## Protein changes in waxy Sorghum bicolor GJH1 seeds between 12 and 22 days after anthesis (1 to 310 of 931)

Whole developing seeds of GJH1, a waxy ('rice') sorghum cultivar, were compared at 22 and 12 days after flowering by label-free data-independent acquisition proteomics. Waxy sorghum lacks functional granule-bound starch synthase and so makes starch with little amylose. The samples are whole seeds, so the outer green pericarp is included along with the endosperm and embryo.

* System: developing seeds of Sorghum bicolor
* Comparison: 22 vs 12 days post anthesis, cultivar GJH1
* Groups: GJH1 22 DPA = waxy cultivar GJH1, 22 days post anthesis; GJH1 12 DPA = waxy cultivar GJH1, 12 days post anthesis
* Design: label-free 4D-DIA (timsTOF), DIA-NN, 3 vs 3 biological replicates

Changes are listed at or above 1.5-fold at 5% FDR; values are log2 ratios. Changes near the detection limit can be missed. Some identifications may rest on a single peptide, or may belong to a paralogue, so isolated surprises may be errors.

Of 6718 proteins compared, 579 were higher and 352 lower in “GJH1 22 DPA” than in “GJH1 12 DPA”.

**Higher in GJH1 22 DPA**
Gene,Accession,Description,Log2 fold change,Replicates agreeing
SORBI_3001G418500,C5WPE0,VOC domain-containing protein,+5.7,3/3
SORBI_3006G132300,C5YBE8,chitinase,+5.2,3/3
SORBI_3007G004900,A0A1B6PEQ2,Uncharacterized protein,+5.1,3/3
SORBI_3001G091000,C5X159,SMP domain-containing protein,+4.9,3/3
SORBI_3007G137700,C5YL90,Uncharacterized protein,+4.4,3/3
SORBI_3007G210400,A0A1Z5RBV5,Lipoxygenase,+4.3,3/3
SORBI_3002G243100,C5X3T5,Uncharacterized protein,+4.3,3/3
SORBI_3001G400900,C5WMM0,Bet v I/Major latex protein domain-containing protein,+4.2,3/3
SORBI_3001G144900,A0A1Z5S5M9,Cupin type-1 domain-containing protein,+4.2,3/3
SORBI_3001G497700,C5WXR9,SMP domain-containing protein,+4.2,3/3
SORBI_3002G396600,C5X403,DUF679 domain membrane protein 2,+3.9,3/3
SORBI_3009G168800,C5YZE3,Uncharacterized protein,+3.9,3/3
SORBI_3004G294500,C5XRX3,Uncharacterized protein,+3.9,3/3
SORBI_3007G088300,C5YJH2,Seed maturation protein,+3.8,3/3
SORBI_3004G083600,C5XXL0,SHSP domain-containing protein,+3.8,3/3
SORBI_3002G141800,A0A1B6QB70,Uncharacterized protein,+3.8,3/3
SORBI_3006G084100,C5Y8P6,TMEM205-like domain-containing protein,+3.7,3/3
SORBI_3001G515700,C5WZU5,Uncharacterized protein,+3.6,3/3
SORBI_3003G011400,C5XKA6,Water stress and hypersensitive response domain-containing protein,+3.6,3/3
SORBI_3001G400700,A0A1B6QNQ4,Bet v I/Major latex protein domain-containing protein,+3.5,3/3
SORBI_3003G422000,C5XHS1,"Beta-1,3-glucanase",+3.5,3/3
SORBI_3002G211300,A0A1B6QCN3,Alanine aminotransferase 2,+3.5,3/3
SORBI_3007G029800,C5YMY0,Non-specific lipid-transfer protein,+3.4,3/3
SORBI_3004G111500,C5XZ48,Uncharacterized protein,+3.4,3/3
SORBI_3002G111400,C5X489,HMA domain-containing protein,+3.4,3/3
SORBI_3007G075250,A0A1Z5R8J3,Knottins-like domain-containing protein,+3.4,3/3
SORBI_3006G064400,C5YFG3,Desiccation-related protein PCC13-62,+3.3,3/3
SORBI_3007G152800,A0A1Z5RB58,Glutamate decarboxylase,+3.2,3/3
SORBI_3003G061500,C5XP75,Uncharacterized protein,+3.2,3/3
SORBI_3001G109000,C5WMW4,Uncharacterized protein,+3.1,3/3
SORBI_3001G412800,A0A1B6QNZ1,GST N-terminal domain-containing protein,+3.1,3/3
SORBI_3003G271800,A0A1B6Q5L7,Uncharacterized protein,+3.1,3/3
SORBI_3004G142500,C5Y163,SMP domain-containing protein,+3.1,3/3
SORBI_3003G364400,C5XQJ3,Ferredoxin,+3.1,3/3
SORBI_3003G088400,C5XQX6,Bowman-Birk serine protease inhibitors family domain-containing protein,+3.1,3/3
SORBI_3001G311200,C5WTK2,Uncharacterized protein,+3.1,3/3
SORBI_3009G037100,A0A1Z5R0W2,Uncharacterized protein,+3.0,3/3
SORBI_3003G389400,C5XFD7,Patatin,+3.0,3/3
SORBI_3001G492000,C5WWS5,Uncharacterized protein,+3.0,3/3
SORBI_3009G046200,C5Z056,Peripheral-type benzodiazepine receptor,+2.9,3/3
SORBI_3002G416100,C5X5J7,Uncharacterized protein,+2.9,3/3
SORBI_3006G053400,A0A1Z5RCE5,Uncharacterized protein,+2.9,3/3
SORBI_3001G380800,C5X0T3,Cupin type-1 domain-containing protein,+2.9,3/3
SORBI_3001G090900,A0A1Z5S506,SMP domain-containing protein,+2.8,3/3
SORBI_3009G088800,C5YVA1,Uncharacterized protein,+2.8,3/3
k2g,C5XDL2,Gamma-kafirin,+2.8,3/3
SORBI_3009G171400,A0A1B6P8Y5,NADP-dependent oxidoreductase domain-containing protein,+2.8,3/3
SORBI_3009G114000,A0A1B6P895,"4-hydroxy-7-methoxy-3-oxo-3,4-dihydro-2H-1,4-benzoxazin-2-yl glucosidebeta-D-glucosidase",+2.8,3/3
SORBI_3009G215700,A0A1B6P9Q8,Uncharacterized protein,+2.8,3/3
SORBI_3004G281700,C5Y0Y5,Uncharacterized protein,+2.8,3/3
SORBI_3003G295600,C5XK37,Uncharacterized protein,+2.8,3/3
SORBI_3006G132400,C5YBE9,chitinase,+2.8,3/3
SORBI_3002G351400,C5XCE2,Zeamatin-like protein,+2.7,3/3
SORBI_3001G514200,C5WZ08,glutathione transferase,+2.7,3/3
SORBI_3003G437800,A0A1B6Q8F5,Uncharacterized protein,+2.7,3/3
SORBI_3002G138000,C5X6L4,Core Histone H2A/H2B/H3 domain-containing protein,+2.7,3/3
PR10,Q4VQB2,Pathogenesis-related protein 10b,+2.7,3/3
SORBI_3001G354800,C5WYK6,Uncharacterized protein,+2.7,3/3
SORBI_3004G047900,C5XVD6,CBS domain-containing protein,+2.7,3/3
SORBI_3007G109800,C5YKB5,SMP domain-containing protein,+2.6,3/3
SORBI_3003G283700,C5XJ01,Uncharacterized protein,+2.6,3/3
SORBI_3010G059900,A0A1W0VRP4,Fe2OG dioxygenase domain-containing protein,+2.6,3/3
SORBI_3010G044600,C5Z4E2,Esterase,+2.6,3/3
SORBI_3010G175800,C5Z557,Glutathione S-transferase,+2.6,3/3
SORBI_3006G093500,A0A1B6PL34,Uncharacterized protein,+2.6,3/3
SORBI_3010G161600,C5Z469,Peroxidase,+2.6,3/3
SORBI_3002G362400,C5XD70,rRNA N-glycosylase,+2.6,3/3
SORBI_3002G261600,A0A1B6QDJ9,Uncharacterized protein,+2.6,3/3
SORBI_3002G151200,A0A1B6QBG6,Uncharacterized protein,+2.5,3/3
SORBI_3001G200700,A0A1B6QJX5,Uncharacterized protein,+2.5,3/3
SORBI_3001G113400,C5WN05,Seed maturation protein PM41,+2.5,3/3
SORBI_3005G022600,A0A1Z5RGB7,Pectinesterase inhibitor domain-containing protein,+2.5,3/3
SORBI_3002G383500,C5X2L3,Uncharacterized protein,+2.5,3/3
SORBI_3001G469300,C5WUN6,Cupin type-1 domain-containing protein,+2.5,3/3
SORBI_3001G119000,C5WN51,Plantacyanin,+2.5,3/3
SORBI_3003G270200,A0A1B6Q5L6,Dehydrin,+2.5,3/3
SORBI_3006G050600,A0A1Z5RD25,DUF7733 domain-containing protein,+2.5,3/3
SORBI_3001G181600,A0A1B6QJL0,Uncharacterized protein,+2.5,3/3
SORBI_3004G092700,C5XY25,SHSP domain-containing protein,+2.5,3/3
SORBI_3007G059400,A0A1Z5R8D6,Uncharacterized protein,+2.5,3/3
SORBI_3006G127100,A0A1B6PLP6,Malate synthase,+2.5,3/3
SORBI_3004G301800,C5XS49,Legumain prodomain domain-containing protein,+2.4,3/3
SORBI_3003G418200,C5XH55,Spermatogenesis-associated protein 20-like TRX domain-containing protein,+2.4,3/3
SORBI_3002G242300,C5X3S7,Caffeoyl-CoA O-methyltransferase,+2.4,3/3
SORBI_3001G544400,A0A1B6QR90,Oleosin,+2.4,3/3
SORBI_3003G144500,A0A1B6Q364,Uncharacterized protein,+2.4,3/3
SORBI_3005G084300,C5Y7R1,GH18 domain-containing protein,+2.3,3/3
SORBI_3001G017500,A0A1B6QGW1,Uncharacterized protein,+2.3,3/3
SORBI_3003G244600,A0A1B6Q537,chitinase,+2.3,3/3
SORBI_3002G393100,C5X3D8,Uncharacterized protein,+2.3,3/3
SORBI_3003G082000,C5XQS0,Uncharacterized protein,+2.3,3/3
SORBI_3002G407200,C5X4U1,Uncharacterized protein,+2.2,3/3
SORBI_3003G419300,C5XHP7,Peptidase A1 domain-containing protein,+2.2,3/3
SORBI_3002G316900,C5X9Z9,Aconitate hydratase,+2.2,3/3
SORBI_3001G504400,A0A1Z5SBH6,Uncharacterized protein,+2.2,3/3
SORBI_3010G059800,C5Z5D3,Fe2OG dioxygenase domain-containing protein,+2.2,3/3
SORBI_3004G354600,A0A1Z5RRI9,DUF6817 domain-containing protein,+2.2,3/3
SORBI_3001G484100,A0A1Z5SB44,AB hydrolase-1 domain-containing protein,+2.2,3/3
SORBI_3001G208500,C5WXD0,Uncharacterized protein,+2.2,3/3
SORBI_3003G130400,C5XH89,Uncharacterized protein,+2.2,3/3
SORBI_3003G357800,A0A1W0W0G3,SOUL heme-binding protein,+2.1,3/3
SORBI_3006G155300,C5YCI9,Uncharacterized protein,+2.1,3/3
SORBI_3010G088400,A0A194YI24,Protein EXORDIUM-like 2,+2.1,3/3
SORBI_3001G059800,A0A1Z5S4J3,Cupin type-1 domain-containing protein,+2.1,3/3
SORBI_3002G395300,C5X3Z2,Alpha/beta hydrolase fold-3 domain-containing protein,+2.1,3/3
SORBI_3001G119100,C5WN52,Plantacyanin,+2.1,2/2
SORBI_3005G138500,C5Y3Q9,Uncharacterized protein,+2.1,3/3
SORBI_3002G413200,C5X4Z0,Glycosyltransferase N-terminal domain-containing protein,+2.1,3/3
SORBI_3004G164800,A0A194YQ61,Poly [ADP-ribose] polymerase,+2.0,3/3
SORBI_3002G211501,A0A1W0W584,Uncharacterized protein,+2.0,3/3
SORBI_3001G388100,C5X1S0,Uncharacterized protein,+2.0,3/3
SORBI_3006G167700,C5YDE5,Oleosin,+2.0,3/3
SORBI_3010G101300,C5Z7K8,Pyruvate dehydrogenase E1 component subunit alpha,+2.0,3/3
SORBI_3007G192500,A0A1B6PIY7,Uncharacterized protein,+2.0,3/3
SORBI_3002G076600,A0A1W0W2U5,BHLH domain-containing protein,+2.0,2/2
SORBI_3005G165700,C5Y598,Plant antimicrobial peptide domain-containing protein,+2.0,3/3
SORBI_3001G351400,A0A1B6QMS6,Peptidase C14 caspase domain-containing protein,+1.9,3/3
SORBI_3003G292400,C5XK02,Malic enzyme,+1.9,3/3
SORBI_3009G009900,C5YYF5,Uncharacterized protein,+1.9,3/3
SORBI_3002G190300,C5XBH1,Cytochrome P450,+1.9,3/3
SORBI_3002G121300,C5X515,Serine carboxypeptidase-like 19,+1.9,3/3
SORBI_3002G302300,C5X8J7,Cysteine proteinase,+1.9,3/3
SORBI_3003G071901,A0A1W0VW21,Metallothionein-like protein,+1.9,3/3

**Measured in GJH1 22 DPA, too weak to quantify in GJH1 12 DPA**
Symbol,Protein id,Description,Replicates detected
SORBI_3004G195900,C5XWC7,SMP domain-containing protein,3/3
SORBI_3004G197100,C5XWE0,Glycine-rich protein,3/3
SORBI_3004G197000,A0A1Z5RNG7,Glycine-rich protein,3/3
SORBI_3004G054600,A0A1Z5RL09,hydroxymethylbilane synthase,3/3
SORBI_3006G132100,A0A1Z5RDM9,chitinase,3/3
SORBI_3009G009400,C5YYE9,Uncharacterized protein,3/3
SORBI_3009G009600,A0A1B6P5R2,Uncharacterized protein,3/3
SORBI_3009G115200,A0A1Z5R2A3,Late embryogenesis abundant protein LEA-2 subgroup domain-containing protein,3/3
SORBI_3001G235500,C5X0F3,Cytochrome P450,3/3
SORBI_3004G005900,A0A194YM13,Peptidase S1 domain-containing protein,3/3
SORBI_3003G294600,C5XK29,Uncharacterized protein,3/3
SORBI_3002G401400,C5X457,VOC domain-containing protein,3/3
SORBI_3010G256100,A0A1W0VUU7,Bifunctional inhibitor/plant lipid transfer protein/seed storage helical domain-containing protein,3/3
SORBI_3001G514300,C5WZ11,glutathione transferase,3/3
SORBI_3003G130200,C5XH88,Uncharacterized protein,3/3
SORBI_3002G216400,C5XDQ4,Flavonoid 3'-monooxygenase,3/3
SORBI_3001G201800,C5WWE4,Benzyl alcohol O-benzoyltransferase,3/3
SORBI_3008G090800,C5YNG9,Laccase,3/3
DHN1,C5YX70,,3/3
SORBI_3008G159000,A0A1B6PDZ0,Uncharacterized protein,3/3
SORBI_3004G139100,A0A1Z5RMV3,Uncharacterized protein,3/3
SORBI_3003G442500,C5XJC9,Glycosyltransferase 2-like domain-containing protein,3/3
SORBI_3004G208700,C5XX83,chitinase,3/3
SORBI_3007G143800,C5YLP0,Uncharacterized protein,3/3
SORBI_3005G169300,C5Y5D5,Barwin domain-containing protein,3/3
SORBI_3004G111000,A0A1Z5RLV7,Transcription factor GTE4,3/3
SORBI_3004G191000,C5XVQ6,Glycosyltransferase,3/3
SORBI_3009G112500,C5YWV2,Serine aminopeptidase S33 domain-containing protein,3/3
SORBI_3003G435700,C5XIM8,Uncharacterized protein,3/3
SORBI_3004G108100,A0A194YNZ3,EF-hand domain-containing protein,3/3
SORBI_3004G094500,A0A194YPR3,histone deacetylase,3/3
SORBI_3002G195000,C5XC47,CENP-V/GFA domain-containing protein,3/3

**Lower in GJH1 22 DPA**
Symbol,Protein id,Name,Log2 fold change,Replicates agreeing
SORBI_3005G184500,A0A1B6PTC1,Alpha kafirin,-5.6,2/2
SORBI_3001G472800,A0A1B6QPZ9,Inositol-3-phosphate synthase,-3.7,3/3
SORBI_3009G234600,C5YVW5,"Chlorophyll a-b binding protein, chloroplastic",-3.1,3/3
RBCS,C5Y519,"Ribulose bisphosphate carboxylase small subunit, chloroplastic",-2.8,3/3
SORBI_3004G078600,A0A194YND7,Lipoxygenase,-2.7,3/3
rbcL,A1E9T2,Ribulose bisphosphate carboxylase large chain,-2.7,3/3
SORBI_3007G136900,A0A1B6PHP7,"Chlorophyll a-b binding protein, chloroplastic",-2.6,3/3
SORBI_3001G070500,C5WZ31,Photosystem I reaction center subunit III,-2.5,3/3
SORBI_3003G179500,C5XM96,Condensin complex subunit 2,-2.5,2/2
SORBI_3004G193400,A0A194YQK0,"Photosystem II 5 kDa protein, chloroplastic",-2.4,3/3
SORBI_3006G264201,A0A1Z5RFN9,"Chlorophyll a-b binding protein, chloroplastic",-2.4,3/3
SORBI_3010G189300,A0A194YK35,"Chlorophyll a-b binding protein, chloroplastic",-2.3,3/3
SORBI_3005G087000,C5Y7U2,"Chlorophyll a-b binding protein, chloroplastic",-2.3,3/3
SORBI_3002G333700,C5XAX2,Pterin-binding domain-containing protein,-2.3,3/3
psbF,A1E9U0,Cytochrome b559 subunit beta,-2.3,3/3
SORBI_3004G007500,A0A1Z5RKJ8,hydroperoxide dehydratase,-2.3,2/2
SORBI_3010G241000,A0A194YL80,33 kDa subunit of oxygen evolving system of photosystem II,-2.2,3/3
SORBI_3010G183800,A0A1W0VTU5,RNA helicase,-2.2,3/3
Rca2,C5Y1T5,"Ribulose bisphosphate carboxylase/oxygenase activase, chloroplastic",-2.2,3/3
SORBI_3002G030200,C5X9F7,23 kDa subunit of oxygen evolving system of photosystem II,-2.2,3/3
petD,A1E9V5,Cytochrome b6-f complex subunit 4,-2.2,3/3
psbC,A1E9R0,Photosystem II CP43 reaction center protein,-2.2,3/3
psaA,Q9T2L6,Photosystem I P700 chlorophyll a apoprotein A1,-2.1,3/3
SORBI_3002G119500,A0A1W0W3H4,Uncharacterized protein,-2.1,3/3
SORBI_3002G337600,C5XBI6,Uncharacterized protein,-2.1,2/2
SORBI_3002G070800,C5XCM4,Glycosyltransferase,-2.1,2/2
SORBI_3010G000500,C5Z216,Plastocyanin,-2.1,3/3
SORBI_3004G056900,C5XW47,"Chlorophyll a-b binding protein, chloroplastic",-2.1,3/3
SORBI_3002G338000,C5XBI9,"Chlorophyll a-b binding protein, chloroplastic",-2.1,3/3
SORBI_3001G177000,C5WTC1,"Chlorophyll a-b binding protein, chloroplastic",-2.1,3/3
psbD,A1E9Q9,Photosystem II D2 protein,-2.0,3/3
psaC,A1E9X5,Photosystem I iron-sulfur center,-2.0,3/3
SORBI_3002G288300,C5X7M3,"Chlorophyll a-b binding protein, chloroplastic",-2.0,3/3
SORBI_3006G253900,C5Y9X8,flavanone 3-dioxygenase,-2.0,2/2
psbE,A1E9U1,Cytochrome b559 subunit alpha,-1.9,3/3
SORBI_3001G527100,C5X0W2,Large ribosomal subunit protein uL11c,-1.9,3/3
SORBI_3008G053200,C5YSP7,Fructose-bisphosphate aldolase,-1.9,3/3
SORBI_3004G228900,C5XYB0,SHSP domain-containing protein,-1.9,3/3
psbB,A1E9V0,Photosystem II CP47 reaction center protein,-1.9,3/3
SORBI_3003G136400,C5XHY3,Peptidyl-prolyl cis-trans isomerase,-1.9,2/2
SORBI_3001G044800,C5WW34,galactinol--sucrose galactosyltransferase,-1.9,2/2
SORBI_3004G093200,C5XY31,hydroperoxide dehydratase,-1.9,3/3
petB,A1E9V4,Cytochrome b6,-1.9,3/3
SORBI_3002G329600,C5XAT4,Uncharacterized protein,-1.9,3/3
SORBI_3007G071500,C5YIF3,"Photosystem II 10 kDa polypeptide, chloroplastic",-1.9,3/3
SORBI_3009G130700,C5YXM9,TPM domain-containing protein,-1.8,3/3
psbA,A1E9Q4,Photosystem II protein D1,-1.8,3/3
SORBI_3007G004700,C5YLG3,Ferredoxin,-1.8,3/3
psaB,A1E9S3,Photosystem I P700 chlorophyll a apoprotein A2,-1.8,3/3
SORBI_3007G040900,A0A1Z5R8V4,Embryo surrounding factor 1 brassicaceae domain-containing protein,-1.7,3/3
SORBI_3001G046900,C5WW56,"Photosystem I reaction center subunit II, chloroplastic",-1.7,3/3
SORBI_3008G068900,A0A1B6PC18,Uncharacterized protein,-1.7,2/2
SORBI_3002G352100,A0A1B6QF49,"Chlorophyll a-b binding protein, chloroplastic",-1.7,2/2
SORBI_3001G425400,A0A1B6QP66,"Fructose-1,6-bisphosphatase, chloroplastic",-1.7,3/3
SORBI_3003G052500,A0A1B6Q1J7,"Photosystem I reaction center subunit XI, chloroplastic",-1.7,3/3
SORBI_3006G248300,A0A1B6PNR0,Lipoxygenase,-1.7,3/3
SORBI_3004G272100,A0A194YRX7,Phosphoribulokinase,-1.7,3/3
SORBI_3001G011400,C5WSV8,CRAL-TRIO domain-containing protein,-1.7,3/3
petA,A1E9T7,Cytochrome f,-1.7,3/3
SORBI_3002G304900,C5X957,Ribosomal protein L15,-1.7,3/3
SORBI_3007G047300,C5YH12,Caffeic acid 3-O-methyltransferase,-1.6,3/3
SORBI_3002G345500,A0A1B6QF20,Knottins-like domain-containing protein,-1.6,2/2
SORBI_3009G048100,C5Z0G8,Fungal lipase-type domain-containing protein,-1.6,3/3
SORBI_3001G125900,C5WNU9,Lipoxygenase,-1.6,3/3
SORBI_3001G206200,C5WXA8,NADPH-protochlorophyllide oxidoreductase,-1.6,3/3
SORBI_3001G155500,C5WR68,pyruvate dehydrogenase (acetyl-transferring),-1.6,2/2
SORBI_3005G056400,C5Y5Q8,Fructose-bisphosphate aldolase,-1.6,3/3
SORBI_3001G010100,C5WS25,STI1/HOP DP domain-containing protein,-1.6,3/3
SORBI_3003G337400,C5XN98,trans-cinnamate 4-monooxygenase,-1.6,3/3
SORBI_3003G359100,C5XPV6,"Sedoheptulose-1,7-bisphosphatase, chloroplastic",-1.5,3/3
SORBI_3007G083000,C5YJ17,Histone deacetylase interacting domain-containing protein,-1.5,3/3
SORBI_3005G156100,A0A1B6PSR5,Long-chain-fatty-acid--CoA ligase,-1.5,3/3
SORBI_3003G431700,C5XIJ3,"Ferredoxin--NADP reductase, chloroplastic",-1.5,3/3
SORBI_3004G238500,C5XYT6,"Geranylgeranyl diphosphate reductase, chloroplastic",-1.5,3/3
SORBI_3008G063100,C5YT85,Thioredoxin domain-containing protein,-1.5,3/3
SORBI_3001G330000,C5WVL7,AB hydrolase-1 domain-containing protein,-1.5,3/3
SORBI_3006G105900,A0A1B6PLB3,Glyceraldehyde-3-phosphate dehydrogenase,-1.5,3/3
SORBI_3009G190200,A0A1Z5R3E8,KOW domain-containing protein,-1.5,3/3
SORBI_3007G032500,C5YN03,Uncharacterized protein,-1.4,3/3
SORBI_3001G336050,A0A1B6QP01,Uncharacterized protein,-1.4,3/3
SORBI_3007G187100,A0A1Z5RB56,Uncharacterized protein,-1.4,3/3
SORBI_3003G266600,C5XHH3,phosphoethanolamine N-methyltransferase,-1.4,3/3
SORBI_3003G365200,C5XQK1,DUF7148 domain-containing protein,-1.4,2/2
SORBI_3002G299900,C5X8H5,Uncharacterized protein,-1.4,3/3
SORBI_3009G170200,A0A1B6P940,"Translation initiation factor IF-2, chloroplastic",-1.4,3/3
SORBI_3003G230900,P93776,Flavanone 4-reductase,-1.4,3/3
SORBI_3004G015300,C5XSE1,AUGMIN subunit 4,-1.4,2/2
atpB,A1E9T1,"ATP synthase subunit beta, chloroplastic",-1.4,3/3
SORBI_3006G211000,C5YFN3,Protein ECERIFERUM 26-like,-1.4,3/3
SORBI_3007G116700,A0A1B6PHC9,Enoyl reductase (ER) domain-containing protein,-1.4,3/3
SORBI_3005G086400,C5Y7T5,Uncharacterized protein,-1.4,3/3
SORBI_3009G239800,C5YW12,DUF538 family protein,-1.4,2/2
SORBI_3002G339200,A0A1W0W709,"Chlorophyll a-b binding protein, chloroplastic",-1.3,3/3
SORBI_3004G128900,A0A194YPA2,Tr-type G domain-containing protein,-1.3,3/3
SORBI_3008G052000,A0A1B6PC50,Amidase domain-containing protein,-1.3,3/3
SORBI_3006G211900,A0A1Z5REY9,Probable cinnamyl alcohol dehydrogenase,-1.3,3/3
SORBI_3008G168400,A0A1B6PED4,Uncharacterized protein,-1.3,3/3
SORBI_3008G182100,A0A1B6PEH7,Embryo surrounding factor 1 brassicaceae domain-containing protein,-1.3,3/3
SORBI_3001G344500,C5WXJ1,Sucrose synthase,-1.3,3/3
SORBI_3010G134700,C5Z288,peptidylprolyl isomerase,-1.3,3/3
SORBI_3007G165800,C5YMV0,BAHD acyltransferase DCR,-1.3,3/3
SORBI_3007G113900,A0A1B6PHB2,Reticulon-like protein,-1.3,2/2
SORBI_3001G519800,A0A1B6QQR5,Glyceraldehyde-3-phosphate dehydrogenase,-1.3,3/3
SORBI_3002G152800,C5X861,Small ribosomal subunit protein cS22,-1.3,3/3
SORBI_3007G045201,A0A1Z5R949,Prefoldin subunit 2,-1.3,2/2
SORBI_3001G093000,C5X175,Uncharacterized protein,-1.3,3/3
SORBI_3004G235200,C5XYR1,"ATP synthase delta chain, chloroplastic",-1.3,3/3
SORBI_3003G242900,A0A1B6Q525,NAB domain-containing protein,-1.3,3/3
SORBI_3001G417200,C5WPC6,"ATP synthase subunit b', chloroplastic",-1.3,3/3
SORBI_3003G246400,C5XFW9,Ribosomal protein L7/L12 C-terminal domain-containing protein,-1.3,3/3
SORBI_3001G050300,C5WX03,Bifunctional inhibitor/plant lipid transfer protein/seed storage helical domain-containing protein,-1.3,2/2
SORBI_3002G087500,C5X1Y4,Ribosome-inactivating protein,-1.3,3/3
atpF,A1E9S0,"ATP synthase subunit b, chloroplastic",-1.3,3/3
SORBI_3001G439400,A0A1Z5SAY2,GH10 domain-containing protein,-1.2,2/2
SORBI_3001G527000,A0A1Z5SC76,PsbP C-terminal domain-containing protein,-1.2,3/3
SORBI_3004G114800,C5XZG6,"Protein THYLAKOID RHODANESE-LIKE, chloroplastic",-1.2,3/3
SORBI_3001G410200,C5WNL8,L-ascorbate peroxidase,-1.2,3/3
SORBI_3001G015700,C5WSZ5,GDSL esterase/lipase,-1.2,3/3
SORBI_3002G329500,A0A1B6QET0,Beta-amylase,-1.2,3/3
SORBI_3003G328200,A0A1B6Q6M2,PsbP C-terminal domain-containing protein,-1.2,3/3
SORBI_3003G146500,A0A1W0VXB7,Red chlorophyll catabolite reductase,-1.2,2/2
SORBI_3002G256900,C5X4P4,Acyl-[acyl-carrier-protein] hydrolase,-1.2,3/3
SORBI_3005G196400,A0A1B6PTK8,Knottins-like domain-containing protein,-1.2,3/3

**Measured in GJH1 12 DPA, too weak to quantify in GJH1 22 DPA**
Gene name,Accession,Name,Replicates detected
SORBI_3007G056200,A0A1B6PFY7,Uncharacterized protein,3/3
SORBI_3003G118100,C5XGE1,Protein kinase domain-containing protein,3/3
SORBI_3001G382100,C5X0U5,"Photosystem II repair protein PSB27-H1, chloroplastic",3/3
SORBI_3006G105300,A0A1B6PLB8,Uncharacterized protein,3/3
SORBI_3010G221400,C5Z7N4,Core Histone H2A/H2B/H3 domain-containing protein,3/3
SORBI_3010G255600,C5Z9A2,Maintenance of Photosystem II under High light 2 C-terminal domain-containing protein,3/3
SORBI_3008G139900,A0A1B6PDK7,Uncharacterized protein,3/3
SORBI_3006G130300,A0A1Z5RE35,phosphoglycolate phosphatase,3/3
SORBI_3006G010200,C5YBR1,Cytochrome P450,3/3
SORBI_3002G033900,C5X9I8,"Photosystem I reaction center subunit psaK, chloroplastic",3/3
SORBI_3004G155600,C5XSM0,J domain-containing protein,3/3
SORBI_3009G070800,A0A1B6P780,Acid phosphatase,3/3
SORBI_3005G074600,A0A1B6PQR6,Bifunctional inhibitor/plant lipid transfer protein/seed storage helical domain-containing protein,3/3
SORBI_3001G029600,A0A1B6QH30,Uncharacterized protein,3/3
ycf4,A1E9T5,Photosystem I assembly protein Ycf4,3/3
SORBI_3003G075100,C5XQ31,Mitochondrial glycoprotein,3/3
rps15-A,A1E9X0,Small ribosomal subunit protein uS15c,3/3
SORBI_3003G209800,A0A1W0VYB5,"Chlorophyll a-b binding protein, chloroplastic",3/3
SORBI_3003G419900,C5XHQ4,Photosystem II reaction center Psb28 protein,3/3
SORBI_3003G327800,C5XMI3,Uncharacterized protein,3/3
SORBI_3002G088200,C5X1Z0,Uncharacterized protein,3/3
rpl20,A1E9U7,Large ribosomal subunit protein bL20c,3/3
SORBI_3002G341500,C5XBM3,PPIase cyclophilin-type domain-containing protein,3/3
SORBI_3001G309000,C5WTH6,Xyloglucan endotransglucosylase/hydrolase,3/3
SORBI_3002G300900,A0A1W0W6H4,Uncharacterized protein,3/3
SORBI_3004G221700,A0A194YS66,Uncharacterized protein,3/3
SORBI_3001G065600,C5WY71,(S)-2-hydroxy-acid oxidase,3/3
SORBI_3008G039600,C5YS38,signal-recognition-particle GTPase,3/3
SORBI_3009G229700,C5YVH5,Photosystem I reaction center subunit VI,3/3
SORBI_3002G430200,A0A1W0W847,DNA replication complex GINS protein PSF2,3/3
SORBI_3003G385900,C5XES7,Lipoxygenase,3/3
SORBI_3004G199500,C5XWG6,Folate receptor-like domain-containing protein,3/3

Maturation and desiccation proteins rise, including seed maturation proteins, SMP-domain proteins and a desiccation-related protein, along with defence proteins such as chitinases and beta-1,3-glucanase. Photosynthetic proteins fall together: Rubisco subunits, chlorophyll a-b binding proteins, photosystem I and II subunits, plastocyanin and cytochrome b6-f. This fits the pericarp losing its chlorophyll. Alpha-kafirin is lower at the later stage, but prolamins extract poorly in aqueous detergent as protein bodies mature, so that storage-protein result should be read with care.